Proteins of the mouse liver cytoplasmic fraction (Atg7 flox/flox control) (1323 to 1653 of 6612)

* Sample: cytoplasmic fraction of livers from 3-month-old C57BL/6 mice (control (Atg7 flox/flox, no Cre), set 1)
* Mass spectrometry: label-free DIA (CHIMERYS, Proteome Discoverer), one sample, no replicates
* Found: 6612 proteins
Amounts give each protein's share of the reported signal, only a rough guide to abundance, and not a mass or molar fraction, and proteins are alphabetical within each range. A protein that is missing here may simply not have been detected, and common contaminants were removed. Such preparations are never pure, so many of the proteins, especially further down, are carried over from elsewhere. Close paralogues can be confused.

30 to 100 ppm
Abcb7; Abcd2; Abhd11; Acp5; Acp6; Actr1a; Adh4; Adsl; Agmo; Agpat3; Ahcyl1; Akap1; Akr1b1; Alcam; Aldoc; Alg5; Anxa3; Ap1g1; Ap3b1; Apip; Aprt; Arf4; Arhgef2; Arl1; Arl8b; Arpc3; Asah1; Asph; Atad1.
Atg3; Atl2; Atp2b1; Atp6v1e1; Azgp1; B2m; Bche; Bcl2l13; Btd; Bzw1; C2cd2; Cacybp; Capn1; Carhsp1; Casp6; Casp8; Cd1d1; Cd47; Cdc42bpb; Cdh2; Cdipt; Cdo1; Cgrrf1; Chchd2; Chordc1; Cisd2; Cisd3; Ckb; Clec4f.
Clic1; Clint1; Clptm1; Clta; Cltb; Clu; Cnn3; Cnot1; Cobll1; Colgalt1; Cops2; Cops5; Cops6; Cops7a; Copz1; Coq6; Coq7; Coro1b; Cox7c; Cpq; Crat; Crip2; Cryl1; Cryzl2; Cttn; Cul1; Cul2; Cul4a; Cyp2d9.
Cyp3a25; Dap3; Dcaf11; Dcps; Dctn1; Deptor; Derl1; Dhcr7; Dhrs11; Dhx15; Diaph1; Drg1; Eif1; Eif1a; Eif4h; Eif6; Eloc; Emc2; Eml2; Epb41; Erc1; Ergic1; Erlin2; Ewsr1; Fabp4; Faf2; Fam136a; Fdx1; Fkbp5.
Flad1; Fyb1; G6pc1; Gaa; Galt; Gbf1; Gch1; Gfus; Glb1; Glg1; Gna11; Gorasp2; Gprin3; Gps1; Gsdmd; Gspt1; Gstm4; Gstm5; Gusb; Hdhd5; Hectd1; Helz2; Hexb; Hmox2; Htra2; Idi1; Ighg1; Igtp; Ilvbl.
Impa1; Inhca; Itga1; Itih2; Jup; Lamp1; Lclat1; Lgals1; Lgals3bp; Lgmn; Lima1; Lrba; Lyplal1; Macf1; Man1a1; Map4; Mapk1; Mat2b; Mcee; Mcfd2; Mcts1; Memo1; Mesd; Mfn2; Mgst3; Mipep; Mix23; Mocs1; Mov10.
Mpdu1; Mrpl37; Mrpl48; Mrps27; Mtap; Mtatp6; Mtch1; Mtfp1; Mtnd4; Mtor; Mtpn; Myg1; Myo1c; Myo6; Naga; Nags; Nans; Nceh1; Nckap1; Ndufa5; Ndufaf4; Ndufb3; Nedd8; Nhlrc3; Nln; Npc1; Npc2; Npepl1; Nploc4.
Ogt; Osbp; Oxsm; Pdcd4; Pdcd6; Pdlim5; Pdxdc1; Pgm2; Pla2g12b; Plcg1; Plin3; Pnpt1; Ppif; Ppm1b; Ppp1r7; Ppp5c; Prcp; Prkag1; Prpf8; Prps1; Prrc1; Prxl2a; Psmd8; Psme4; Ptges2; Ptgr2; Ptpa; Ptpn11; Ptpn6.
Ptrh2; Pycr3; Q8WUR0 (Protein C19orf12 homolog); QNG1; Rab32; Rab5c; Rab6a; Rab9a; Rabggta; Ranbp1; Ranbp2; Rars2; Rbbp9; Rbp4; Rdh11; Rigi; Rock1; Rpl19; Rpl29; RTRAF; Rufy1; Ruvbl2; Scarb1; Sec11a; Sec16a; Sec23b; Sec23ip; Sepsecs; Septin9.
Serpina1b; Serpinf2; Sirt3; Slc16a1; Slc25a12; Slc25a21; Slc26a1; Slc29a1; Slc35d1; Snrnp200; Sntb1; Snx1; Snx3; Spag9; Spcs2; Spcs3; Spta1; Srp9; Srprb; Ssb; Stat5b; Stbd1; Stxbp3; Sugct; Sugt1; Supt16h; Taco1; Tbca; Tbcel.
Tbl2; Thrsp; Timm50; Tm9sf4; Tmcc1; Tmed5; Tmed9; Tmem214; Tmem30a; Tnks1bp1; Tnpo1; Tollip; Tor1aip2; Tpd52l2; Tpm4; Tpp1; Tpr; Trim25; Trim28; Tsn; Tubb6; Txndc12; Ube2d3; Ube2m; Ube3a; Ube4a; Ubqln1; Uchl3; Ufd1.
Umps; Uqcr10; Usp15; Usp4; Usp47; Vnn1; Vps36; Vtn; Wars1; Xpo7; Zranb2; Zzef1.